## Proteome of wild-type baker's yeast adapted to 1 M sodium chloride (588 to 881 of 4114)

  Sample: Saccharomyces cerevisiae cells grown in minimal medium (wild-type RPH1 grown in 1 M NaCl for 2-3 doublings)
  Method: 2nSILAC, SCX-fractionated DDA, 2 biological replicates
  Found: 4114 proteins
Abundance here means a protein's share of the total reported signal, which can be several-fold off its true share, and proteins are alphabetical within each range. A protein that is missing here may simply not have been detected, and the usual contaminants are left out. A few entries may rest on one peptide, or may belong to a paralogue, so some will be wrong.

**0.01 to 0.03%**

| Symbol | Accession | Name |
| --- | --- | --- |
| ABP140 | Q08641 | tRNA(Thr) (cytosine(32)-N(3))-methyltransferase |
| ACB1 | P31787 | Acyl-CoA-binding protein |
| ACH1 | P32316 | Acetyl-CoA hydrolase |
| ADE12 | P80210 | Adenylosuccinate synthetase |
| ADE4 | P04046 | Amidophosphoribosyltransferase |
| ADE57 | P07244 | Bifunctional purine biosynthetic protein ADE5,7 |
| AHA1 | Q12449 | Hsp90 co-chaperone AHA1 |
| AIM9 | P40053 | Altered inheritance of mitochondria protein 9, mitochondrial |
| AKL1 | P38080 | Serine/threonine-protein kinase AKL1 |
| ALD5 | P40047 | Aldehyde dehydrogenase 5, mitochondrial |
| ALO1 | P54783 | D-arabinono-1,4-lactone oxidase |
| APD1 | P38281 | Actin patches distal protein 1 |
| ARD1 | P07347 | N-terminal acetyltransferase A complex catalytic subunit ARD1 |
| ARO7 | P32178 | Chorismate mutase |
| ARP3 | P47117 | Actin-related protein 3 |
| ARX1 | Q03862 | Probable metalloprotease ARX1 |
| ATP3 | P38077 | ATP synthase subunit gamma, mitochondrial |
| ATP4 | P05626 | ATP synthase subunit 4, mitochondrial |
| ATP7 | P30902 | ATP synthase subunit d, mitochondrial |
| BAT2 | P47176 | Branched-chain-amino-acid aminotransferase, cytosolic |
| BGL2 | P15703 | Glucan 1,3-beta-glucosidase |
| BMH2 | P34730 | Protein BMH2 |
| BNA1 | P47096 | 3-hydroxyanthranilate 3,4-dioxygenase |
| BRE5 | P53741 | UBP3-associated protein BRE5 |
| BRX1 | Q08235 | Ribosome biogenesis protein BRX1 |
| CAJ1 | P39101 | Protein CAJ1 |
| CAR1 | P00812 | Arginase |
| CCS1 | P40202 | Superoxide dismutase 1 copper chaperone |
| CCT7 | P42943 | T-complex protein 1 subunit eta |
| CDC37 | P06101 | Hsp90 co-chaperone Cdc37 |
| CHO2 | P05374 | Phosphatidylethanolamine N-methyltransferase |
| CHZ1 | P40019 | Histone H2A.Z-specific chaperone CHZ1 |
| CMD1 | P06787 | Calmodulin |
| COT1 | P32798 | Vacuolar zinc transporter COT1 |
| CPP1 | P38216 | Lipid-anchored plasma membrane protein CPP1 |
| CRP1 | P38845 | Cruciform DNA-recognizing protein 1 |
| CSR1 | Q06705 | Phosphatidylinositol transfer protein CSR1 |
| CYC1 | P00044 | Cytochrome c isoform 1 |
| CYC8 | P14922 | General transcriptional corepressor CYC8 |
| CYT1 | P07143 | Cytochrome c1, heme protein, mitochondrial |
| DCS2 | Q12123 | Inactive diphosphatase DCS2 |
| DDP1 | Q99321 | Diphosphoinositol polyphosphate phosphohydrolase DDP1 |
| DJP1 | P40564 | DnaJ-like protein 1 |
| DSK2 | P48510 | Ubiquitin domain-containing protein DSK2 |
| DST1 | P07273 | Transcription elongation factor S-II |
| ECM16 | Q04217 | Probable ATP-dependent RNA helicase DHR1 |
| EHT1 | P38295 | Medium-chain fatty acid ethyl ester synthase/esterase 2 |
| ELO2 | P25358 | Fatty acid elongase 2 |
| EMC1 | P25574 | ER membrane protein complex subunit 1 |
| EMG1 | Q06287 | Ribosomal RNA small subunit methyltransferase NEP1 |
| EMP70 | P32802 | Transmembrane 9 superfamily member 1 |
| ENA1 | P13587 | Sodium/potassium exporting P-type ATPase 1 |
| ENT2 | Q05785 | Epsin-2 |
| ETT1 | Q08421 | Enhancer of translation termination 1 |
| EXG1 | P23776 | Glucan 1,3-beta-glucosidase I/II |
| FMP16 | Q12497 | Protein FMP16, mitochondrial |
| FOL2 | P51601 | GTP cyclohydrolase 1 |
| FPR4 | Q06205 | FK506-binding protein 4 |
| FRA1 | Q07825 | Putative Xaa-Pro aminopeptidase FRA1 |
| FSH1 | P38777 | Family of serine hydrolases 1 |
| GCV2 | P49095 | Glycine dehydrogenase (decarboxylating), mitochondrial |
| GDB1 | Q06625 | Glycogen debranching enzyme |
| GET3 | Q12154 | ATPase GET3 |
| GIM3 | P53900 | Prefoldin subunit 4 |
| GIM4 | P40005 | Prefoldin subunit 2 |
| GLO1 | P50107 | Glyoxalase I |
| GPT2 | P36148 | Glycerol-3-phosphate O-acyltransferase 2 |
| HCH1 | P53834 | Hsp90 co-chaperone HCH1 |
| HEM13 | P11353 | Oxygen-dependent coproporphyrinogen-III oxidase |
| HEM3 | P28789 | Porphobilinogen deaminase |
| HHO1 | P53551 | Histone H1 |
| HHT1 | P61830 | Histone H3 |
| HIS7 | P33734 | Imidazole glycerol phosphate synthase hisHF |
| HMO1 | Q03973 | High mobility group protein 1 |
| HOG1 | P32485 | Mitogen-activated protein kinase HOG1 |
| HPT1 | Q04178 | Hypoxanthine-guanine phosphoribosyltransferase |
| HRK1 | Q08732 | Serine/threonine-protein kinase HRK1 |
| HRP1 | Q99383 | Nuclear polyadenylated RNA-binding protein 4 |
| HXT1 | P32465 | Low-affinity glucose transporter HXT1 |
| IDH1 | P28834 | Isocitrate dehydrogenase [NAD] subunit 1, mitochondrial |
| IKI3 | Q06706 | Elongator complex protein 1 |
| IST2 | P38250 | Increased sodium tolerance protein 2 |
| KAP123 | P40069 | Importin subunit beta-4 |
| KIN1 | P13185 | Serine/threonine protein kinase KIN1 |
| LCP5 | P40079 | U3 small nucleolar ribonucleoprotein protein LCP5 |
| LHP1 | P33399 | La protein homolog |
| LHS1 | P36016 | Heat shock protein 70 homolog LHS1 |
| LSC2 | P53312 | Succinate--CoA ligase [ADP-forming] subunit beta, mitochondrial |
| LSM1 | P47017 | LSM1-LSM7 complex subunit LSM1 |
| LSO2 | Q3E772 | Protein LSO2 |
| LYS1 | P38998 | Saccharopine dehydrogenase [NAD(+), L-lysine-forming] |
| LYS21 | Q12122 | Homocitrate synthase, mitochondrial |
| LYS9 | P38999 | Saccharopine dehydrogenase [NADP(+), L-glutamate-forming] |
| MAK21 | Q12176 | Ribosome biogenesis protein MAK21 |
| MAP2 | P38174 | Methionine aminopeptidase 2 |
| MCK1 | P21965 | Protein kinase MCK1 |
| MCM4 | P30665 | DNA replication licensing factor MCM4 |
| MDH3 | P32419 | Malate dehydrogenase, peroxisomal |
| MET22 | P32179 | 3'(2'),5'-bisphosphate nucleotidase |
| MGM101 | P32787 | Mitochondrial genome maintenance protein MGM101 |
| MIX17 | Q03667 | Mitochondrial intermembrane space cysteine motif-containing protein MIX17 |
| MLC1 | P53141 | Myosin light chain 1 |
| MNP1 | P53163 | Large ribosomal subunit protein bL12m |
| MRD1 | Q06106 | Multiple RNA-binding domain-containing protein 1 |
| MRT4 | P33201 | Ribosome assembly factor MRT4 |
| MTC1 | P47018 | Maintenance of telomere capping protein 1 |
| MVD1 | P32377 | Diphosphomevalonate decarboxylase |
| MXR1 | P40029 | Peptide methionine sulfoxide reductase |
| MYO2 | P19524 | Myosin-2 |
| NAB2 | P32505 | Nuclear polyadenylated RNA-binding protein NAB2 |
| NAS6 | P50086 | Probable 26S proteasome regulatory subunit p28 |
| NHP2 | P32495 | H/ACA ribonucleoprotein complex subunit NHP2 |
| NIP1 | P32497 | Eukaryotic translation initiation factor 3 subunit C |
| NNR2 | P36059 | ATP-dependent (S)-NAD(P)H-hydrate dehydratase |
| NOP12 | Q08208 | Nucleolar protein 12 |
| NOP13 | P53883 | Nucleolar protein 13 |
| NOP2 | P40991 | 25S rRNA (cytosine(2870)-C(5))-methyltransferase |
| NOP6 | Q07623 | Nucleolar protein 6 |
| NPR1 | P22211 | Nitrogen permease reactivator protein |
| NUP2 | P32499 | Nucleoporin NUP2 |
| NUP60 | P39705 | Nucleoporin NUP60 |
| OSH7 | P38755 | Oxysterol-binding protein homolog 7 |
| OXP1 | P28273 | 5-oxoprolinase |
| PAN1 | P32521 | Actin cytoskeleton-regulatory complex protein PAN1 |
| PDB1 | P32473 | Pyruvate dehydrogenase E1 component subunit beta, mitochondrial |
| PDR16 | P53860 | Phosphatidylinositol transfer protein PDR16 |
| PDX3 | P38075 | Pyridoxamine 5'-phosphate oxidase |
| PFY1 | P07274 | Profilin |
| PGM1 | P33401 | Phosphoglucomutase 1 |
| PHO85 | P17157 | Cyclin-dependent protein kinase PHO85 |
| PIN4 | P34217 | RNA-binding protein PIN4 |
| POB3 | Q04636 | FACT complex subunit POB3 |
| PRE5 | P40302 | Proteasome subunit alpha type-6 |
| PRP43 | P53131 | Pre-mRNA-splicing factor ATP-dependent RNA helicase PRP43 |
| PRS3 | P38689 | Ribose-phosphate pyrophosphokinase 3 |
| PUB1 | P32588 | Nuclear and cytoplasmic polyadenylated RNA-binding protein PUB1 |
| PUF4 | P25339 | Pumilio homology domain family member 4 |
| PUF6 | Q04373 | Pumilio homology domain family member 6 |
| PUP2 | P32379 | Proteasome subunit alpha type-5 |
| PUS7 | Q08647 | Multisubstrate pseudouridine synthase 7 |
| PWP1 | P21304 | Periodic tryptophan protein 1 |
| PYK2 | P52489 | Pyruvate kinase 2 |
| QCR10 | P37299 | Cytochrome b-c1 complex subunit 10, mitochondrial |
| QCR2 | P07257 | Cytochrome b-c1 complex subunit 2, mitochondrial |
| QNS1 | P38795 | Glutamine-dependent NAD(+) synthetase |
| QRI1 | P43123 | UDP-N-acetylglucosamine pyrophosphorylase |
| RAP1 | P11938 | DNA-binding protein RAP1 |
| RBG2 | P53295 | Ribosome-interacting GTPase 2 |
| RDL2 | Q08742 | Thiosulfate sulfurtransferase RDL2, mitochondrial |
| RIB4 | P50861 | 6,7-dimethyl-8-ribityllumazine synthase |
| RKI1 | Q12189 | Ribose-5-phosphate isomerase |
| RNA1 | P11745 | Ran GTPase-activating protein 1 |
| RPE1 | P46969 | Ribulose-phosphate 3-epimerase |
| RPL17A | P05740 | Large ribosomal subunit protein uL22A |
| RPL24B | P24000 | Large ribosomal subunit protein eL24B |
| RPL31B | P0C2H9 | Large ribosomal subunit protein eL31B |
| RPL37B | P51402 | Large ribosomal subunit protein eL37B |
| RPL9B | P51401 | Large ribosomal subunit protein uL6B |
| RPN11 | P43588 | Ubiquitin carboxyl-terminal hydrolase RPN11 |
| RPN3 | P40016 | 26S proteasome regulatory subunit RPN3 |
| RPN6 | Q12377 | 26S proteasome regulatory subunit RPN6 |
| RPN7 | Q06103 | 26S proteasome regulatory subunit RPN7 |
| RPP1A | P05318 | Large ribosomal subunit protein P1A |
| RPS26B | P39939 | Small ribosomal subunit protein eS26B |
| RPT2 | P40327 | 26S proteasome regulatory subunit 4 homolog |
| RPT5 | P33297 | 26S proteasome regulatory subunit 6A |
| RRT14 | P40470 | Regulator of rDNA transcription protein 14 |
| RSC8 | P43609 | Chromatin structure-remodeling complex protein RSC8 |
| RTF1 | P53064 | RNA polymerase-associated protein RTF1 |
| RVB1 | Q03940 | RuvB-like protein 1 |
| SBA1 | P28707 | Co-chaperone protein SBA1 |
| SCS2 | P40075 | Vesicle-associated membrane protein-associated protein SCS2 |
| SEC28 | P40509 | Coatomer subunit epsilon |
| SEC65 | P29478 | Signal recognition particle subunit SEC65 |
| SEC7 | P11075 | ADP-ribosylation factor guanine nucleotide-exchange factor SEC7 |
| SFM1 | Q12314 | Protein arginine N-methyltransferase SFM1 |
| SIN3 | P22579 | Transcriptional regulatory protein SIN3 |
| SKI3 | P17883 | Superkiller protein 3 |
| SLA1 | P32790 | Actin cytoskeleton-regulatory complex protein SLA1 |
| SLA2 | P33338 | Protein SLA2 |
| SLC1 | P33333 | 1-acyl-sn-glycerol-3-phosphate acyltransferase |
| SNC1 | P31109 | Synaptobrevin homolog 1 |
| SOL3 | P38858 | 6-phosphogluconolactonase 3 |
| SPT4 | P32914 | Transcription elongation factor SPT4 |
| SPT5 | P27692 | Transcription elongation factor SPT5 |
| SRM1 | P21827 | Guanine nucleotide exchange factor SRM1 |
| SRO9 | P25567 | RNA-binding protein SRO9 |
| SSA4 | P22202 | Heat shock protein SSA4 |
| SSD1 | P24276 | Protein SSD1 |
| SSM4 | P40318 | ERAD-associated E3 ubiquitin-protein ligase DOA10 |
| SSO2 | P39926 | Protein SSO2 |
| SUI2 | P20459 | Eukaryotic translation initiation factor 2 subunit alpha |
| SUP45 | P12385 | Eukaryotic peptide chain release factor subunit 1 |
| SYP1 | P25623 | Suppressor of yeast profilin deletion |
| TAN1 | P53072 | tRNA acetyltransferase TAN1 |
| TIF11 | P38912 | Eukaryotic translation initiation factor 1A |
| TIF4632 | P39936 | Eukaryotic initiation factor 4F subunit p130 |
| TIM50 | Q02776 | Mitochondrial import inner membrane translocase subunit TIM50 |
| TMA20 | P89886 | Translation machinery-associated protein 20 |
| TOM1 | Q03280 | E3 ubiquitin-protein ligase TOM1 |
| TOP1 | P04786 | DNA topoisomerase 1 |
| TOP2 | P06786 | DNA topoisomerase 2 |
| TOS1 | P38288 | Probable circularly permuted 1,3-beta-glucanase TOS1 |
| TRM1 | P15565 | tRNA (guanine(26)-N(2))-dimethyltransferase, mitochondrial |
| TRM82 | Q03774 | tRNA (guanine-N(7)-)-methyltransferase non-catalytic subunit TRM82 |
| TSC13 | Q99190 | Very-long-chain enoyl-CoA reductase |
| TY1A-BL | Q12266 | Transposon Ty1-BL Gag polyprotein |
| TY1B-OL | Q12273 | Transposon Ty1-OL Gag-Pol polyprotein |
| UBP1 | P25037 | Ubiquitin carboxyl-terminal hydrolase 1 |
| UBP2 | Q01476 | Ubiquitin carboxyl-terminal hydrolase 2 |
| UBP6 | P43593 | Ubiquitin carboxyl-terminal hydrolase 6 |
| URA4 | P20051 | Dihydroorotase |
| URA5 | P13298 | Orotate phosphoribosyltransferase 1 |
| URA8 | P38627 | CTP synthase 2 |
| USO1 | P25386 | Intracellular protein transport protein USO1 |
| UTP13 | Q05946 | U3 small nucleolar RNA-associated protein 13 |
| UTP20 | P35194 | U3 small nucleolar RNA-associated protein 20 |
| UTP22 | P53254 | U3 small nucleolar RNA-associated protein 22 |
| UTP4 | Q06679 | U3 small nucleolar RNA-associated protein 4 |
| UTP7 | P40055 | U3 small nucleolar RNA-associated protein 7 |
| VAC8 | P39968 | Vacuolar protein 8 |
| VMA5 | P31412 | V-type proton ATPase subunit C |
| VMA6 | P32366 | V-type proton ATPase subunit d |
| VPS4 | P52917 | Vacuolar protein sorting-associated protein 4 |
| VRP1 | P37370 | Verprolin |
| WBP1 | P33767 | Dolichyl-diphosphooligosaccharide--protein glycosyltransferase subunit WBP1 |
| YBL036C | P38197 | Pyridoxal phosphate homeostasis protein |
| YCF1 | P39109 | Metal resistance protein YCF1 |
| YCK1 | P23291 | Casein kinase I homolog 1 |
| YCK2 | P23292 | Casein kinase I homolog 2 |
| YCK3 | P39962 | Casein kinase I homolog 3 |
| YFR016C | P43597 | Uncharacterized protein YFR016C |
| YGR111W | P53265 | Uncharacterized protein YGR111W |
| YHM2 | Q04013 | Citrate/oxoglutarate carrier protein |
| YIP3 | P53633 | Prenylated Rab acceptor 1 |
| YJL055W | P47044 | LOG family protein YJL055W |
| YKL033W-A | Q86ZR7 | Probable pseudouridine-5'-phosphatase YKL033W-A |
| YKR018C | P36114 | IML2-like protein YKR018C |
| YLR257W | Q06146 | Uncharacterized protein YLR257W |
| YMR074C | Q04773 | Uncharacterized protein YMR074C |
| YMR178W | Q03219 | Uncharacterized protein YMR178W |
| YMR209C | Q03648 | Uncharacterized protein YMR209C |
| YNL208W | P40159 | Uncharacterized protein YNL208W |
| YOL057W | Q08225 | Probable dipeptidyl peptidase 3 |
| YOR283W | Q12040 | Broad-specificity phosphatase YOR283W |
| YPL225W | Q08971 | Protein PBDC1 homolog |
| YPR1 | Q12458 | Aldehyde reductase YPR1 |
| YPR148C | Q06523 | Uncharacterized protein YPR148C |
| YPT1 | P01123 | GTP-binding protein YPT1 |

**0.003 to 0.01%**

| Symbol | Protein id | Name |
| --- | --- | --- |
| ACP1 | P32463 | Acyl carrier protein, mitochondrial |
| ALT1 | P52893 | Alanine aminotransferase, mitochondrial |
| AMS1 | P22855 | Alpha-mannosidase |
| BCP1 | Q06338 | Protein BCP1 |
| CBR1 | P38626 | NADH-cytochrome b5 reductase 1 |
| CDC21 | P06785 | Thymidylate synthase |
| ECT1 | P33412 | Ethanolamine-phosphate cytidylyltransferase |
| GGC1 | P38988 | Mitochondrial GTP/GDP carrier protein 1 |
| IMD4 | P50094 | Inosine-5'-monophosphate dehydrogenase 4 |
| IMH1 | Q06704 | Golgin IMH1 |
| KRE6 | P32486 | Beta-glucan synthesis-associated protein KRE6 |
| MET13 | P53128 | Methylenetetrahydrofolate reductase 2 |
| NHP6A | P11632 | Non-histone chromosomal protein 6A |
| NOP14 | Q99207 | Nucleolar complex protein 14 |
| NOT3 | P06102 | General negative regulator of transcription subunit 3 |
| NPT1 | P39683 | Nicotinate phosphoribosyltransferase |
| OSH6 | Q02201 | Oxysterol-binding protein homolog 6 |
| PBS2 | P08018 | MAP kinase kinase PBS2 |
| PCM1 | P38628 | Phosphoacetylglucosamine mutase |
| PEP1 | P32319 | Vacuolar protein sorting/targeting protein VPS10 |
| PMU1 | P36069 | Probable phosphoglycerate mutase PMU1 |
| PNP1 | Q05788 | Purine nucleoside phosphorylase |
| PRB1 | P09232 | Cerevisin |
| PSP2 | P50109 | Protein PSP2 |
| PTC3 | P34221 | Protein phosphatase 2C homolog 3 |
| RCF2 | P53721 | Respiratory supercomplex factor 2, mitochondrial |
| RHO5 | P53879 | GTP-binding protein RHO5 |
| RPL22A | P05749 | Large ribosomal subunit protein eL22A |
| RPN12 | P32496 | 26S proteasome regulatory subunit RPN12 |
| RPO31 | P04051 | DNA-directed RNA polymerase III subunit RPC1 |
| RRP6 | Q12149 | Exosome complex exonuclease RRP6 |
| SEG1 | Q04279 | Eisosome protein SEG1 |
| SFB3 | P38810 | SED5-binding protein 3 |
| SHB17 | P36136 | Sedoheptulose 1,7-bisphosphatase |
| SRP72 | P38688 | Signal recognition particle subunit SRP72 |
| SSF1 | P38789 | Ribosome biogenesis protein SSF1 |
| TMA108 | P40462 | Protein TMA108 |
| TMA17 | Q12513 | Translation machinery-associated protein 17 |
| TWF1 | P53250 | Twinfilin-1 |
| UFD2 | P54860 | E4 ubiquitin-protein ligase UFD2 |
| YJR096W | P47137 | Uncharacterized oxidoreductase YJR096W |
| YJU3 | P28321 | Monoglyceride lipase |
| YLR287C | Q05881 | Uncharacterized protein YLR287C |
| YME1 | P32795 | Mitochondrial inner membrane i-AAA protease supercomplex subunit YME1 |
| YPR063C | Q12160 | Uncharacterized protein YPR063C |